ACSL4 – Long-chain-fatty-acid--CoA ligase 4, Homo sapiens [O60488] (entries 1 to 272 of 1091)

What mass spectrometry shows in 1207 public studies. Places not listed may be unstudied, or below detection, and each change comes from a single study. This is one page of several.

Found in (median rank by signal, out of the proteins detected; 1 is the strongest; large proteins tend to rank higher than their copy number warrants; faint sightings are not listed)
  Huh7 cells (Homo sapiens with Severe acute respiratory syndrome coronavirus 2); #84 of 7600 (1 study)
  Huh7 cells (Homo sapiens with MERS coronavirus); #80 of 6900 (1 study)
  DKFZ-BT66 cells; #80 of 5700 (1 study)
  Hep3B2.1-7 cells; #100 of 6600 (1 study)
  DKFZ-BT40 cells; #100 of 5600 (1 study)
  skin-derived mast cells; #93 of 4100 (1 study)
  Huh-7 Lunet cells; #82 of 2700 (1 study)
  Huh7 cells (Homo sapiens with SARS coronavirus); #130 of 6500 (1 study)
  SNU-423 cells; #180 of 6600 (1 study)
  HCCLM3 cells; #200 of 5800 (1 study)
  myospheres; #140 of 2500 (1 study)
  HCC827 cells; #220 of 4500 (2 studies, 200 to 230)
  MDA-MB-231-LM2 cells; #240 of 5600 (1 study)
  SCaBER cells; #240 of 5400 (1 study)
  KM12SM cells; #270 of 6700 (1 study)
  cervical squamous cell carcinoma cells; #280 of 6300 (1 study)
  HMy2.C1R cells; #310 of 7700 (1 study)
  decidua; #170 of 1900 (1 study)
  pericytes; #350 of 6500 (1 study)
  NCI-H929 cells; #420 of 8500 (1 study)
  granulosa cells; #290 of 4000 (4 studies, 150 to 410)
  SF188 cells; #240 of 2800 (1 study)
  HepG2 cells; #350 of 5800 (21 studies, middle half 220 to 530)
  KM12L4a cells; #350 of 5600 (1 study)
  KBM-7 cells; #410 of 7500 (1 study)
  HFE145 cells; #230 of 2400 (1 study)
  HepAD38 cells; #330 of 4400 (1 study)
  LM2 cells; #420 of 7400 (1 study)
  fibroblasts (Homo sapiens with Human betaherpesvirus 5); #420 of 6900 (1 study)
  stem cell-derived cerebral organoids; #390 of 5600 (1 study)
  EA.hy926 cells; #470 of 7900 (2 studies, 310 to 630)
  MRC-5 cells (Homo sapiens with Simian adenovirus Y25 with Severe acute respiratory syndrome coronavirus 2); #410 of 5900 (1 study)
  HK-2 cells (Homo sapiens with Severe acute respiratory syndrome coronavirus 2); #350 of 4300 (1 study)
  293T cells; #470 of 7600 (1 study)
  KCNR cells; #500 of 8700 (1 study)
  pericytes (Homo sapiens with Human immunodeficiency virus 1 with Severe acute respiratory syndrome coronavirus 2); #440 of 6500 (1 study)
  MKN45 cells; #270 of 2400 (1 study)
  NCI-H1975 cells; #400 of 5500 (2 studies, 360 to 450)
  293T cells (Homo sapiens with Severe acute respiratory syndrome coronavirus 2); #480 of 7600 (1 study)
  THP-1 macrophages (Homo sapiens with Vaccinia virus); #470 of 7200 (1 study)
  H226 cells; #310 of 3100 (1 study)
  microglia; #480 of 7200 (1 study)
  proximal tubular epithelial cells; #450 of 6400 (1 study)
  low-grade serous ovarian cancer cells; #330 of 3400 (1 study)
  astrocytes (Homo sapiens with Human immunodeficiency virus 1 with Severe acute respiratory syndrome coronavirus 2); #430 of 5600 (1 study)
  liver microtissues; #210 of 1300 (1 study)
  kidney tubular epithelial cells; #560 of 9200 (1 study)
  pericytes (Homo sapiens with Severe acute respiratory syndrome coronavirus 2); #470 of 6500 (1 study)
  SW480 and SW620 cells; #350 of 3700 (1 study)
  lymphoma cell lines; #560 of 9100 (1 study)
  SK-HEP-1 cells; #360 of 3600 (1 study)
  HFFF-TERT fibroblasts (Homo sapiens with human cytomegalovirus); #460 of 5800 (1 study)
  tumor pericytes; #460 of 5600 (1 study)
  renal proximal tubular epithelial cells (Homo sapiens with BK polyomavirus); #540 of 7500 (1 study)
  LX-2 cells; #540 of 7300 (2 studies, 360 to 720)
  Panc 10.05 cells; #480 of 5500 (1 study)
  OPM-2 cells; #580 of 8100 (1 study)
  astrocytes (Homo sapiens with Severe acute respiratory syndrome coronavirus 2); #480 of 5600 (1 study)
  C-28/I2 cells; #410 of 3800 (1 study)
  renal proximal tubular epithelial cells; #590 of 7500 (1 study)
  Huh7 cells; #550 of 6500 (14 studies, middle half 140 to 910)
  SNU-C5 cells (Homo sapiens with Escherichia coli); #650 of 9100 (1 study)
  C3A cells; #400 of 3400 (1 study)
  adipose tissue mast cells; #370 of 3000 (1 study)
  HMC3 cells; #640 of 8200 (1 study)
  BT12 cells; #350 of 2400 (1 study)
  Patu-T cells; #380 of 2800 (1 study)
  cultured breast cell line; #600 of 6900 (1 study)
  RC-K8 cells; #640 of 7800 (1 study)
  cancer-associated fibroblasts; #590 of 6700 (2 studies, 280 to 910)
  HFFF2 cells (Homo sapiens with Human betaherpesvirus 5); #620 of 6800 (1 study)
  skin mast cells; #410 of 2900 (1 study)
  pleura; #560 of 5500 (1 study)
  bone marrow mesenchymal stem cells; #560 of 5500 (2 studies, 400 to 730)
  SNU-C5 cells; #690 of 8000 (1 study)
  dental pulp stem cells; #510 of 4400 (1 study)
  MRC-5 cells; #530 of 4700 (2 studies, 290 to 780)
  OCI-Ly1 cells; #690 of 7900 (1 study)
  embryonic stem cells; #660 of 7100 (6 studies, 300 to 1400)
  COR-L24 cells; #730 of 8500 (1 study)
  luminal progenitor cells; #620 of 5800 (1 study)
  OECM-1 cells; #660 of 6700 (1 study)
  Huh1 cells; #630 of 5900 (2 studies, 130 to 1100)
  Mast97 cells; #770 of 8700 (1 study)
  GAMG cells; #690 of 7000 (2 studies, 250 to 1100)
  bladder cancer cell lines; #590 of 4900 (1 study)
  H441 cells; #740 of 7600 (3 studies, 620 to 1000)
  ES-2 cells; #600 of 4800 (1 study)
  U-87 MG cells; #620 of 5200 (4 studies, 240 to 980)
  fibroblasts (Homo sapiens with Murine respirovirus); #740 of 7300 (1 study)
  fibroblasts (Homo sapiens with human cytomegalovirus); #710 of 6600 (1 study)
  monocyte-derived macrophages; #540 of 3900 (10 studies, middle half 410 to 930)
  U1 cells (Homo sapiens with Human immunodeficiency virus 1); #710 of 6400 (1 study)
  giant cell tumor of bone cells; #740 of 7000 (1 study)
  C1R cells; #420 of 2200 (1 study)
  HSC-6 cells; #510 of 3200 (1 study)
  articular chondrocytes; #760 of 7200 (1 study)
  iPSC-derived microglia; #740 of 6500 (3 studies, 230 to 1900)
  CD8+ CAR-T cells; #730 of 6400 (1 study)
  valve interstitial cells; #800 of 7600 (1 study)
  endothelial cells; #480 of 2700 (2 studies, 450 to 510)
  colon cancer cells; #730 of 6100 (1 study)
  VL-17A cells; #730 of 6100 (1 study)
  epithelial cells; #500 of 2900 (1 study)
  osteoblasts; #780 of 7100 (1 study)
  SiHa cells (Homo sapiens with Human papillomavirus type 16); #590 of 3900 (1 study)
  KGN cells; #600 of 4100 (3 studies, 420 to 880)
  gingival fibroblasts (Homo sapiens with Human alphaherpesvirus 1); #690 of 5200 (1 study)
  MDA-MB-435 cells; #440 of 2000 (1 study)
  SUM159PT cells; #730 of 5600 (5 studies, 550 to 1100)
  N/TERT-1 keratinocytes; #820 of 6900 (1 study)
  Burkitt lymphoma tumor; #690 of 4900 (1 study)
  A549-hACE2 cells; #820 of 6700 (1 study)
  SCC-25 cells; #570 of 3300 (1 study)
  TIG-3 cells; #820 of 6700 (1 study)
  MAST109 cells; #940 of 8700 (1 study)
  fibroblasts; #760 of 5700 (6 studies, 300 to 2500)
  HCA2 fibroblasts; #450 of 2000 (1 study)
  Ewing sarcoma cells; #860 of 7300 (1 study)
  WPMY-1 cells; #560 of 3100 (1 study)
  pancreatic stellate cells; #660 of 4200 (1 study)
  bile duct; #690 of 4600 (1 study)
  cultured cancer cells; #930 of 8300 (1 study)
  U937 cells; #750 of 5400 (6 studies, 370 to 1300)
  Calu-3 cells; #890 of 7400 (2 studies, 340 to 1400)
  neurons; #780 of 5800 (1 study)
  adipocytes; #630 of 3700 (2 studies, 29 to 1200)
  THP-1 macrophages; #730 of 4800 (9 studies, middle half 480 to 1000)
  ARPE-19 cells; #860 of 6600 (2 studies, 530 to 1200)
  SET-2 cells; #820 of 5900 (1 study)
  LP-1 cells; #960 of 8100 (1 study)
  HFFF-TERT fibroblasts (Homo sapiens with Vaccinia virus); #890 of 6900 (2 studies, 710 to 1100)
  trophectoderm stem cells; #590 of 3000 (1 study)
  blood; #630 of 3400 (1 study)
  glioma stem cells; #910 of 7000 (3 studies, 650 to 3200)
  HBLAK cells; #530 of 2400 (1 study)
  Calu-3 cells (Homo sapiens with Severe acute respiratory syndrome coronavirus 2); #940 of 7400 (4 studies, 480 to 1400)
  hTERT RPE-1 cells; #930 of 7100 (3 studies, 810 to 2000)
  liver spheroids; #840 of 5900 (1 study)
  cortical organoids; #770 of 4900 (4 studies, 530 to 1100)
  MV4-11 cells; #880 of 6300 (6 studies, 620 to 2200)
  KM12 cells; #820 of 5500 (2 studies, 410 to 1200)
  MDA-MB-231 cells; #720 of 4100 (40 studies, middle half 480 to 990)
  GSC456 glioblastoma stem cells; #940 of 7000 (1 study)
  Ramos cells; #840 of 5500 (4 studies, 600 to 990)
  glioblastoma stem cells; #610 of 2900 (2 studies, 540 to 680)
  A549-hACE2 cells (Homo sapiens with Severe acute respiratory syndrome coronavirus 2); #920 of 6700 (1 study)
  induced neurons; #870 of 5900 (5 studies, 51 to 930)
  UT-7 cells; #880 of 5900 (1 study)
  monocyte-derived mature dendritic cells (Homo sapiens with Human alphaherpesvirus 2); #720 of 3900 (1 study)
  HFFF-TERT fibroblasts; #960 of 6900 (2 studies, 710 to 1200)
  KYSE-270 cells; #1000 of 8300 (1 study)
  1BR3-hTERT cells; #1000 of 7400 (1 study)
  iPSC-derived macrophages; #780 of 4500 (4 studies, 670 to 880)
  T24 cells; #630 of 3000 (3 studies, 510 to 1600)
  AC16 cells (Homo sapiens with Severe acute respiratory syndrome coronavirus 2); #780 of 4400 (1 study)
  JHOC-5 cells; #970 of 6900 (2 studies, 570 to 1400)
  SU.86.86 cells; #1000 of 7900 (1 study)
  K029A cells; #960 of 6600 (1 study)
  NB4 cells; #830 of 4900 (2 studies, 360 to 1300)
  Huh7 cells (Homo sapiens with Dengue virus); #500 of 1800 (1 study)
  THP-1 cells (Homo sapiens with Semliki Forest virus); #840 of 4900 (1 study)
  SW480 cells; #1000 of 6700 (8 studies, middle half 840 to 1200)
  A-498 cells; #890 of 5300 (2 studies, 870 to 910)
  RKO cells; #890 of 5200 (9 studies, middle half 790 to 1300)
  AsPC-1 cells; #900 of 5300 (2 studies, 700 to 1100)
  BJ-5ta cells; #1000 of 6400 (1 study)
  TEX cells; #1000 of 6800 (1 study)
  mature monocyte-derived dendritic cells (Homo sapiens with human herpesvirus 2); #780 of 3800 (1 study)
  osteosarcoma cells; #1100 of 7100 (1 study)
  AC16 cells; #1000 of 6500 (2 studies, 780 to 1300)
  HepaRG cells; #600 of 2200 (3 studies, 560 to 750)
  induced pluripotent stem cells; #1100 of 7200 (19 studies, middle half 880 to 1500)
  KM12C cells; #1100 of 6800 (1 study)
  JeKo-1 cells; #970 of 5500 (1 study)
  infected red blood cells (Plasmodium falciparum with Homo sapiens); #570 of 1900 (1 study)
  BT-20 cells; #1200 of 8100 (1 study)
  HFFF-TERT fibroblasts (Homo sapiens with Human betaherpesvirus 5); #1100 of 7000 (2 studies, 980 to 1200)
  RPTEC/TERT1 cells; #760 of 3300 (2 studies, 750 to 770)
  lung microvascular endothelial cells; #890 of 4600 (1 study)
  lymphoblastoid cells; #790 of 3600 (2 studies, 400 to 1200)
  monocyte-derived mature dendritic cells (Homo sapiens with Human alphaherpesvirus 1); #820 of 3900 (1 study)
  hepatic stellate cells; #1100 of 6400 (1 study)
  CD4+ T cells; #1200 of 7700 (2 studies, 1000 to 1300)
  HEL92.1.7 cells; #1000 of 5800 (1 study)
  melanoma; #1100 of 7400 (2 studies, 720 to 1600)
  red blood cells; #310 of 550 (1 study)
  THP-1 cells; #920 of 4600 (18 studies, middle half 700 to 1100)
  iPSC-derived dopaminergic neurons; #1300 of 8800 (1 study)
  U251 cells; #1000 of 5400 (3 studies, 700 to 1400)
  NCI-H660 cells; #1300 of 9500 (1 study)
  JJN-3 cells; #1200 of 8400 (1 study)
  RPMI-8226 cells; #1100 of 6200 (2 studies, 910 to 1200)
  midbrain organoids; #900 of 4400 (2 studies, 670 to 1100)
  hippocampal graft (Homo sapiens with Mus musculus); #1200 of 7600 (1 study)
  Tig120 fibroblasts; #810 of 3500 (1 study)
  HUVEC-CS cells; #1100 of 5900 (1 study)
  liver sinusoidal endothelial cells; #1100 of 6800 (1 study)
  MCF10A cells; #1000 of 5600 (9 studies, middle half 570 to 1700)
  KMS-34 cells; #960 of 4700 (1 study)
  RPE1 cells; #870 of 3800 (4 studies, 690 to 1200)
  glioblastoma cells; #1200 of 7200 (3 studies, 260 to 1700)
  PL-21 cells; #1100 of 5700 (1 study)
  cholangiocytes; #1200 of 7500 (1 study)
  HFFF2 cells; #1200 of 6700 (1 study)
  THP-1 cells (Homo sapiens with Mycobacterium marinum); #790 of 3100 (1 study)
  occipital cortex; #880 of 3800 (1 study)
  RCC4 cells; #1100 of 6300 (1 study)
  SK-MEL-147 cells; #1300 of 8000 (1 study)
  H1299 cells; #1200 of 7300 (3 studies, 620 to 1300)
  iPSC-derived neural cells; #1300 of 8300 (1 study)
  hTERT-BJ-5ta fibroblasts; #700 of 2300 (1 study)
  macrophages; #870 of 3600 (2 studies, 850 to 890)
  iPSC-derived cardiomyocyte differentiation culture; #960 of 4400 (1 study)
  143B cells; #980 of 4500 (1 study)
  SeAx cells; #860 of 3500 (1 study)
  HBEC3-KT cells; #1000 of 4600 (1 study)
  PC-3 cells; #1200 of 6400 (9 studies, middle half 990 to 2200)
  SK-MEL-2 cells; #1300 of 8000 (1 study)
  ME-1 cells; #1100 of 5800 (1 study)
  SKM-1 cells; #1200 of 6000 (1 study)
  Huh7 xenograft tumor (Homo sapiens with Mus musculus); #1000 of 4400 (1 study)
  CuFi-5 cells; #910 of 3700 (1 study)
  HL-60 cells; #1100 of 5400 (5 studies, 850 to 1400)
  SIG-M5 cells; #1200 of 5800 (1 study)
  SK-MEL-28 cells; #1300 of 7000 (2 studies, 1100 to 1400)
  OCI cells; #810 of 2900 (1 study)
  H9 embryonic stem cells; #1000 of 4600 (1 study)
  iPSC-derived neurons; #1200 of 6800 (6 studies, 820 to 1700)
  monocyte-derived mature dendritic cells; #950 of 3900 (1 study)
  MKN cells; #720 of 2200 (1 study)
  SW1710 cells; #770 of 2500 (1 study)
  umbilical vein endothelial cells; #1100 of 5400 (5 studies, 620 to 2700)
  OVCAR-8 cells; #1200 of 6000 (3 studies, 590 to 1700)
  A1847 cells; #1000 of 4400 (1 study)
  double-positive cells; #1200 of 5800 (1 study)
  HT-1080 cells; #1100 of 5000 (5 studies, 980 to 1700)
  skeletal muscle myotubes; #920 of 3400 (2 studies, 520 to 1300)
  BE(2)-C cells; #1400 of 7400 (1 study)
  low-grade serous ovarian carcinoma cell lines; #1200 of 5500 (1 study)
  LN-18 cells; #750 of 2300 (1 study)
  mature monocyte-derived dendritic cells; #980 of 3800 (1 study)
  ovarian carcinoma; #1100 of 4400 (1 study)
  OMM2.3 cells; #920 of 3300 (1 study)
  OV231 cells; #1400 of 7200 (1 study)
  placenta barrier model; #1300 of 7000 (1 study)
  OCI-AML5 cells; #1200 of 5900 (1 study)
  SW620 cells; #1100 of 5000 (6 studies, 900 to 1600)
  H4 cells; #1200 of 5100 (1 study)
  iPS cells; #930 of 3400 (5 studies, 640 to 1900)
  PEO1 cells; #1300 of 6300 (1 study)
  NCI-H23 cells; #1300 of 6100 (2 studies, 740 to 1800)
  brain endothelial cells; #1500 of 8500 (1 study)
  OCI-AML2 cells; #1200 of 5200 (2 studies, 1000 to 1300)
  intestinal organoid monolayers (Homo sapiens with microbial community); #1300 of 6300 (1 study)
  tumor; #1300 of 6200 (1 study)
  GP2d cells; #1300 of 6200 (1 study)
  BLM cells; #1400 of 7700 (1 study)
  adipose-derived stem cells; #920 of 3100 (1 study)
  KG-1 cells; #1300 of 6000 (1 study)
  AMO-1 cells; #1000 of 3900 (2 studies, 620 to 1500)
  bone marrow stromal stem cells; #1000 of 3700 (1 study)
  Caco-2 cells (Homo sapiens with Severe acute respiratory syndrome coronavirus 2); #1200 of 5100 (4 studies, 670 to 2500)
  Caki-1 cells; #780 of 2200 (3 studies, 640 to 1400)
  RS4;11 cells; #1300 of 5800 (1 study)
  LOUCY cells; #1000 of 3600 (1 study)
  SCC13 cells; #1100 of 4400 (1 study)
  OKF6/TERT1 cells; #1100 of 4100 (1 study)
  A549 cells (Homo sapiens with Human adenovirus C serotype 5); #1300 of 5600 (1 study)
  monocytes (Homo sapiens with Zika virus); #900 of 2800 (1 study)
  NCI-H838 cells; #960 of 3100 (1 study)
  LS1034 cells; #1500 of 7900 (1 study)